== Caenorhabditis elegans BTB domain-containing protein (ivns-1) [Q21854] ==

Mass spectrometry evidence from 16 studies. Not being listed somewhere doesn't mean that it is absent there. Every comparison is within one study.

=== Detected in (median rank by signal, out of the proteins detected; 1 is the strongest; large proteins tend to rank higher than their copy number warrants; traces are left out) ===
- whole animal; rank 1200 of 4700 (4 studies, 920 to 1500)
- whole organism; rank 1400 of 4500 (5 studies, 1100 to 2200)
- intestine; rank 1300 of 2100 (1 study)
- gonad; rank 1700 of 2500 (1 study)
- young adult; rank 3100 of 4900 (1 study)

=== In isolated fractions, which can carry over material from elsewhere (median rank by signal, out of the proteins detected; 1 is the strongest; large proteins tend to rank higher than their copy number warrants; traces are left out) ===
- whole animal, insoluble fraction; rank 1100 of 3900 (1 study)
- whole-animal lysate, soluble fraction; rank 1100 of 4000 (1 study)

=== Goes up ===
- adult day 5 vs adult day 1, in single whole adult Caenorhabditis elegans worms: 2.2× (n=11)
- added Sip1 vs no added chaperone, in insoluble fraction of lysate from non-synchronized hsp-17 deletion Caenorhabditis elegans heated at 37 °C: 4.2× (n=4)

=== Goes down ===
- adult day 10 vs adult day 1, in single whole adult Caenorhabditis elegans worms: 1.9× (n=10)
- adult day 10 vs adult day 5, in single whole adult Caenorhabditis elegans worms: 4.4× (n=10)
- day 6 vs day 0, wild type, in insoluble protein aggregates from Caenorhabditis elegans: 1.8× (n=3)
- 200 µg/mL silica nanoparticles vs water mock control, in whole 4-day-old adult Caenorhabditis elegans EG1285 unc-47p::GFP GABAergic reporter worms: 1.9× (n=6)

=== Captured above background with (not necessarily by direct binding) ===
- TurboID::NPP-14 pull-down vs TurboID::PIE-1 3'UTR control, in TurboID proximity-labelling pull-downs from adult Caenorhabditis elegans: 2.8× (n=3)
- SUTU-7::TurboID pull-down vs rab-3 promoter TurboID control pull-down, in streptavidin pull-downs from whole-worm lysates of Caenorhabditis elegans: 6.6× (n=3)

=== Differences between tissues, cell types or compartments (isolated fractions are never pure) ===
- gonad vs intestine, in Caenorhabditis elegans: 3.9× lower (n=3)